**Drosophila melanogaster Tm1 (Tropomyosin-1, isoforms 9A/A/B)**

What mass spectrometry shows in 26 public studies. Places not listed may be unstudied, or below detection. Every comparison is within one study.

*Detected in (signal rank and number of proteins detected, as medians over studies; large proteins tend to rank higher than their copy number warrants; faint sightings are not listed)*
whole body	rank 7 of 3100 (3 studies, 6 to 11)
flight muscle	rank 8 of 2200 (1 study)
larva	rank 17 of 5100 (2 studies, 13 to 21)
female reproductive tract	rank 10 of 1700 (1 study)
prepupa	rank 36 of 6900 (1 study)
head	rank 120 of 4600 (4 studies, 35 to 400)
S2R+ cells	rank 200 of 4200 (1 study)
testis	rank 290 of 5700 (1 study)
S2 cells (Drosophila melanogaster with Cricket paralysis virus)	rank 260 of 1400 (1 study)
S2 cells	rank 270 of 1400 (1 study)
embryo	rank 400 of 1600 (1 study)
preblastoderm embryo extract	rank 560 of 2500 (1 study)
midgut	rank 460 of 1400 (3 studies, 67 to 860)
male accessory gland	rank 470 of 1500 (1 study)

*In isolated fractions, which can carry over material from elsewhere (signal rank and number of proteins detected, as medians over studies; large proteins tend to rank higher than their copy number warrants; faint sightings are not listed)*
L2-4 cells, cytoplasm	rank 200 of 3300 (1 study)
brain, mitochondria	rank 170 of 2000 (1 study)
L2-4 cells, membranes	rank 320 of 3900 (1 study)
Kc167 cells, nucleus	rank 320 of 3600 (1 study)
L2-4 cells, soluble nuclear extract	rank 350 of 3800 (1 study)
L2-4 cells, chromatin	rank 710 of 3400 (1 study)

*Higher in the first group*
P. entomophila infection (16 h) vs uninfected [dissected guts of adult female Drosophila melanogaster]: 2.1x (n=5)

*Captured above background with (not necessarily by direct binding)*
Golgi Mgat2-TurboID vs cytosolic V5-TurboID labeling [NeutrAvidin pull-downs of biotinylated proteins from fat body of Drosophila melanogaster larvae 6 h after wing imaginal disc ablation]: 2.6x (n=3)
ER BirA*G3-ER vs cytosolic V5-TurboID labeling [NeutrAvidin pull-downs of biotinylated proteins from fat body of Drosophila melanogaster larvae 6 h after wing imaginal disc ablation]: 2x (n=3)
Golgi Mgat2-TurboID vs cytosolic V5-TurboID labeling [NeutrAvidin pull-downs of biotinylated proteins from fat body of Drosophila melanogaster larvae 0 h after wing imaginal disc ablation]: 16x (n=3)
ER BirA*G3-ER vs cytosolic V5-TurboID labeling [NeutrAvidin pull-downs of biotinylated proteins from fat body of Drosophila melanogaster larvae 0 h after wing imaginal disc ablation]: 26x (n=3)
Myc::Ecd wild-type pull-down vs mock [anti-Myc immunoprecipitates from Drosophila melanogaster S2 cells]: 2.6x (n=4)
Myc::Ecd del34 pull-down vs mock [anti-Myc immunoprecipitates from Drosophila melanogaster S2 cells]: 3.3x (n=4)
dSTING-MiniTurbo pull-down vs EGFP control [streptavidin pull-downs of biotinylated proteins from Drosophila S2 cells]: 4.2x (n=6)

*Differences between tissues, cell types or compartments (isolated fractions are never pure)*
jump muscle vs flight muscle [Drosophila melanogaster]: 2.7x higher (n=2)